**Homo sapiens Transcription factor AP-2-alpha (TFAP2A)**

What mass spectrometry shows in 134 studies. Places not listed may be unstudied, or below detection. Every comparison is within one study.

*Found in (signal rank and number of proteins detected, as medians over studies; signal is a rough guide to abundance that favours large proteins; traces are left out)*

* anterior lens capsule [rank 590 of 5500 (1 study)]
* WaGa cells (Homo sapiens with Merkel cell polyomavirus) [rank 790 of 4200 (1 study)]
* intestinal organoid monolayers [rank 1000 of 6300 (1 study)]
* intestinal organoid monolayers (Homo sapiens with microbial community) [rank 1100 of 6300 (1 study)]
* OMM2.3 cells [rank 800 of 3300 (1 study)]
* PeTa cells [rank 920 of 3700 (1 study)]
* MKL-1 cells (Homo sapiens with Merkel cell polyomavirus) [rank 1200 of 3900 (1 study)]
* chorionic villi [rank 830 of 1500 (1 study)]
* SK-MEL-239 cells [rank 1500 of 4700 (1 study)]
* mammary xenograft tumor (Homo sapiens with Mus musculus) [rank 2000 of 8100 (1 study)]
* NCI-H660 cells [rank 2300 of 9500 (1 study)]
* epidermis [rank 1200 of 2600 (1 study)]
* embryoid bodies [rank 2500 of 8900 (1 study)]
* MDA-MB-468 cells [rank 2400 of 6700 (3 studies, 1500 to 5700)]
* N/TERT-1 keratinocytes [rank 2400 of 6900 (1 study)]
* Merkel cell carcinoma xenograft tumor (Homo sapiens with Mus musculus) [rank 3000 of 11000 (1 study)]
* SCC13 cells [rank 2000 of 4400 (1 study)]
* T47D cells [rank 2400 of 6200 (2 studies, 2300 to 2600)]
* SK-BR-3 cells [rank 2400 of 5700 (2 studies, 1900 to 2900)]
* Flp-In T-REx 293 cells [rank 3200 of 8300 (1 study)]
* NCI-H23 cells [rank 2800 of 6100 (2 studies, 1700 to 3900)]
* OMM2.5 cells [rank 2100 of 3400 (1 study)]
* skin tumor [rank 3000 of 6500 (1 study)]
* MIA PaCa-2 cells [rank 2900 of 6000 (6 studies, 2400 to 5300)]
* melanoma [rank 3200 of 7400 (2 studies, 2300 to 4000)]
* 22Rv1 cells [rank 2700 of 5200 (3 studies, 1100 to 3600)]
* BT-474 cells [rank 3300 of 7700 (2 studies, 2200 to 4400)]
* NCI-H1568 cells [rank 3200 of 7200 (1 study)]
* placental villi [rank 2200 of 3200 (1 study)]
* placental villi (Homo sapiens with Zika virus) [rank 2200 of 3200 (1 study)]
* ovarian clear cell carcinoma cells [rank 3000 of 6100 (1 study)]
* organotypic epidermis [rank 3200 of 6700 (1 study)]
* breast tumor [rank 2800 of 4700 (4 studies, 2400 to 3200)]
* MEL202 R625G-DEG cells [rank 3600 of 7900 (1 study)]
* BT-549 cells [rank 3500 of 7200 (2 studies, 2500 to 4400)]
* PEO1 cells [rank 3200 of 6300 (1 study)]
* trophoblast stem cells [rank 2700 of 4400 (1 study)]
* MCF10A cells [rank 3500 of 7200 (5 studies, 2600 to 5000)]
* BT-20 cells [rank 3900 of 8100 (1 study)]
* choroid plexus organoids [rank 3400 of 6300 (1 study)]
* BeWo b30 cells [rank 2700 of 4000 (1 study)]
* SUM159PT cells [rank 3300 of 5600 (1 study)]
* keratinocytes [rank 3100 of 4900 (1 study)]
* GP2d cells [rank 3500 of 6200 (1 study)]
* skin [rank 3100 of 4800 (3 studies, 3100 to 3700)]
* cultured breast cell line [rank 3800 of 6900 (1 study)]
* PC-3 cells [rank 4000 of 7700 (2 studies, 3000 to 5000)]
* breast [rank 3900 of 7300 (1 study)]
* OVCAR-3 cells [rank 4300 of 8700 (2 studies, 3500 to 5100)]
* KCNR cells [rank 4400 of 8700 (1 study)]
* OVCAR-8 cells [rank 3700 of 6000 (1 study)]
* MDA-MB-231-LM2 cells [rank 3600 of 5600 (1 study)]
* HEK293 cells [rank 4100 of 7200 (13 studies, middle half 3900 to 4400)]
* MDA-MB-231 cells [rank 3900 of 6300 (2 studies, 3600 to 4200)]
* KYSE-270 cells [rank 4500 of 8300 (1 study)]
* MFM223 and MDA-MB-231 cells [rank 4100 of 6900 (1 study)]
* PANC-1 cells [rank 4400 of 7800 (3 studies, 3000 to 5600)]
* A549 cells [rank 4900 of 9400 (2 studies, 3700 to 6100)]
* MCF7 cells [rank 4600 of 8200 (4 studies, 3300 to 4900)]
* foreskin fibroblasts [rank 4800 of 8800 (1 study)]
* cervical squamous cell carcinoma cells [rank 4100 of 6300 (1 study)]
* COR-L24 cells [rank 4800 of 8500 (1 study)]
* 293T cells [rank 4500 of 7600 (1 study)]
* 293T cells (Homo sapiens with Severe acute respiratory syndrome coronavirus 2) [rank 4600 of 7600 (1 study)]
* LNCaP cells [rank 5000 of 8800 (1 study)]
* embryonic stem cells [rank 5000 of 8900 (1 study)]
* HaCaT cells [rank 5000 of 8400 (3 studies, 4500 to 5200)]
* head and neck squamous cell carcinoma tumor [rank 5300 of 9200 (1 study)]
* T-REx-293 cells [rank 4700 of 7100 (2 studies, 3400 to 5900)]
* HaCaT cells (Homo sapiens with Human alphaherpesvirus 1) [rank 4600 of 6600 (1 study)]
* Flp-In 293 cells [rank 5000 of 7700 (1 study)]
* HEK293T cells [rank 5100 of 7800 (9 studies, middle half 3900 to 5400)]
* SNU-C5 cells (Homo sapiens with Escherichia coli) [rank 5500 of 9100 (1 study)]
* SNU-C5 cells [rank 5200 of 8000 (1 study)]
* MAST109 cells [rank 5700 of 8700 (1 study)]
* SK-MEL-28 cells [rank 6400 of 11000 (1 study)]
* prostate cancer cells [rank 6500 of 9600 (1 study)]
* LS180 cells [rank 7200 of 11000 (1 study)]

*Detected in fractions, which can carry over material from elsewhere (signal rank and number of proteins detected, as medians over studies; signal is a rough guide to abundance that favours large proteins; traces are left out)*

* HEK293 cells, chromatin [rank 1000 of 4500 (1 study)]

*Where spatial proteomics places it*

* nucleus [NCI-H1568 cells, NCI-H1975 cells, HEK293 cells]

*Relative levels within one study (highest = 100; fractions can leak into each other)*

* upper aerodigestive tract cancer cell lines 100, breast cancer cell lines 100, esophagus cancer cell lines 83, endometrium cancer cell lines 76, down to haematopoietic and lymphoid cancer cell lines 19
* embryoid bodies 100, foreskin fibroblasts 38, embryonic stem cells 31
* CAL-33 cells 100, HEK293T cells 37, Jurkat cells 25, SK-N-AS cells 17

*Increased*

* triple-negative breast tumor vs matched adjacent non-tumor tissue — surgically resected breast tissue from patients with triple-negative breast cancer — 1.9× (n=9)
* embryoid body differentiation vs undifferentiated stem cells — embryoid bodies differentiated from human H9 embryonic stem cells vs human H9 embryonic stem cells — 1.4× (n=3)
* embryoid body differentiation vs undifferentiated stem cells — embryoid bodies differentiated from human HS980 embryonic stem cells vs human HS980 embryonic stem cells — 3.2× (n=3)
* HSV-1 RF (3 h) vs mock — nuclear fraction of primary human foreskin fibroblasts — 1.5× (n=3)
* chronic heat stress 39 °C for 1 day vs 37 °C, wild type — human HEK293T cells — 2.9× (n=3)
* chronic heat stress 39 °C for 4 days vs 37 °C, wild type — human HEK293T cells — 2.5× (n=3)
* chronic heat stress 39 °C for 4 days vs 37 °C, Hsp90α knockout — human HEK293T cells — 1.9× (n=3)
* chronic heat stress 39 °C for 4 days vs 37 °C, Hsp90β knockout — human HEK293T cells — 1.5× (n=3)
* MG132 (from 2 h after infection) vs no MG132, in vaccinia virus infection at 12 h — human HFFF-TERT fibroblasts — 1.6× (n=3)
* day 17 of differentiation vs day 0 — human induced pluripotent stem cells differentiated into keratinocytes in culture — quantified only in Day 17 (n=5)
* pitavastatin plus GGPP vs pitavastatin alone, in BRAF-inhibitor resistant cells — human K029A melanoma cells — 1.4× (n=3)
* squamous cell carcinoma vs adenocarcinoma — early-stage non-small cell lung cancer tumours — 2× (n=32)
* tamoxifen-resistant (TAMR) vs parental, both serum-starved and unstimulated — human MCF7 breast cancer cells — 2.3× (n=3)
* long-term estrogen-deprived (LTED) cells in their own estrogen-free medium vs parental cells in normal medium — human MCF7 breast cancer cells — 1.6× (n=3)
* tamoxifen-resistant (TAMR) cells with 4-hydroxytamoxifen vs parental cells in normal medium — human MCF7 breast cancer cells — 2.8× (n=3)
* 5 uM brequinar (24 h) vs DMSO — human PaTu-8902 pancreatic cancer cells — 1.4× (n=3)
* 500 nM brequinar (7 days) vs DMSO — human PaTu-8902 pancreatic cancer cells — 1.7× (n=3)
* 5 uM brequinar (7 days) vs DMSO — human PaTu-8902 pancreatic cancer cells — 2× (n=3)
* differentiated vs undifferentiated, wild type — human SH-SY5Y neuroblastoma cells — quantified only in Diff WT (n=3)

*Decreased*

* PeS-9 (4 µM, 48 h) vs DMSO vehicle — human 22Rv1 prostate cancer cells — 1.7× (n=3)
* 22Rv1 prostate cancer cells vs benign RWPE-1 cells, both in MEM — human 22Rv1 prostate cancer cells vs human RWPE-1 benign prostate epithelial cells — 3.1× (n=3)
* bleomycin (60 ug/mL, 72 h) vs DMSO control — human A549 lung adenocarcinoma cells — 2× (n=5)
* STBD1 siRNA knockdown vs control siRNA — human clear cell renal cell carcinoma (ccRCC) cell line cells — 1.8× (n=3)
* gefitinib-resistant HCC827/GR vs parental HCC827 — human HCC827 lung adenocarcinoma cells — quantified only in HCC827 parental (n=3)
* CB039 (24 h) vs DMSO — human HCT-116 colon cancer cells — 1.7× (n=4)
* erdafitinib-resistant vs parental — human JMSU1 bladder cancer cells — 2× (n=3)
* chronic BRAF-inhibitor resistant vs parental, both DMSO-treated — human K029A melanoma cells — 9.2× (n=3)
* HOTAIRM1 shRNA knockdown vs non-target shRNA — human LN-229 glioblastoma cells stably expressing shRNA — 2.1× (n=4)
* LNCaP prostate cancer cells vs benign RWPE-1 cells, both in MEM — human LNCaP prostate cancer cells vs human RWPE-1 benign prostate epithelial cells — 3.6× (n=3)
* TGF-β1 (10 days) vs untreated — human MCF10A cells — 1.7× (n=2)
* compound T (48 h) vs DMSO — human NCI-H660 cells — 1.5× (n=3)
* JWJ-01-306 (5 days) vs DMSO — human pancreatic ductal adenocarcinoma cells — 1.7× (n=3)
* PC3 prostate cancer cells vs benign RWPE-1 cells, both in MEM — human PC3 prostate cancer cells vs human RWPE-1 benign prostate epithelial cells — 3× (n=3)

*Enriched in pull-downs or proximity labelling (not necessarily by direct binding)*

* PU.1-BirA vs NLS-BirA — BirA fusion streptavidin pull-downs from human CTV-1 cells — 14× (n=3)
* PU.1 ΔQ-BirA vs NLS-BirA — BirA fusion streptavidin pull-downs from human CTV-1 cells — 10× (n=3)
* BirA*-CAPAM pull-down vs BirA* alone — streptavidin BioID pull-downs from human HEK293 T-REx Flp-In cells — 3.4× (n=3)
* BirA*-CAPAM pull-down vs NLS-BirA* — streptavidin BioID pull-downs from human HEK293 T-REx Flp-In cells — 3.4× (n=3)
* EYA4-APEX vs cytosolic APEX — APEX proximity-labelling streptavidin pull-downs from human HEK293 cells expressing mu-opioid receptor — 11× (n=3)
* GFP-NRBP1 pull-down vs wild-type cells (no GFP), untreated — anti-GFP pull-downs from human HEK293 cells — 11× (n=5, technical repeats)
* GFP-NRBP1 pull-down vs wild-type cells (no GFP), both treated with 0.5 M sorbitol for 30 min — anti-GFP pull-downs from human HEK293 cells — 9.8× (n=5, technical repeats)
* His6-Max pull-down vs His6-GFP control pull-down — His6-tagged bait pull-downs on m-IMAC columns from human MCF-7 cell lysate — 3.6× (n=3, technical repeats)
* C/EBPα p42-BirA vs BirA alone — neutravidin pull-downs of biotinylated proteins from human NB4 cells expressing BirA ligase — quantified only in p42-BirA (n=8)

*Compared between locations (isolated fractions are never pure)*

* nuclear fraction vs cytoplasmic fraction — Homo sapiens HEK293F cells — quantified only in nucleus input (n=4)
* HepG2 cells vs PH5CH hepatocytes — Homo sapiens — quantified only in PH5CH (n=3)
* HLE cells vs PH5CH hepatocytes — Homo sapiens — 4.7× lower (n=3)
* PC3 vs 22RV1 cells, both vehicle controls in full medium — Homo sapiens — 4.4× lower (n=2)

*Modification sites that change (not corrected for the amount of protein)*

* S102 phosphorylation (P05549): copanlisib (24 h) vs vehicle control (24 h) — human pancreatic ductal adenocarcinoma cells — 1.9× lower (n=3)
* S102 phosphorylation (P05549): copanlisib plus subasumstat (24 h) vs vehicle control (24 h) — human pancreatic ductal adenocarcinoma cells — 1.9× lower (n=3)
* S119 phosphorylation (P05549): 10% serum (10 min) vs untreated — human BT-474 cells — 6.3× lower (n=4)
* S187 phosphorylation (P05549): 10% serum (10 min) vs untreated — human BT-474 cells — 2.6× higher (n=4)
* S187 phosphorylation (P05549): 10% serum (10 min) vs untreated — human HaCaT cells — 9.3× higher (n=4)
* S223 phosphorylation (P05549): kinase-dead DYRK1A(K188R)-SFB vs wild-type DYRK1A-SFB overexpression — human RPE-1 retinal pigment epithelial cells — 1.6× lower (n=4)
* T21 phosphorylation (P05549): copanlisib plus subasumstat (24 h) vs vehicle control (24 h) — human pancreatic ductal adenocarcinoma cells — 2.9× higher (n=3)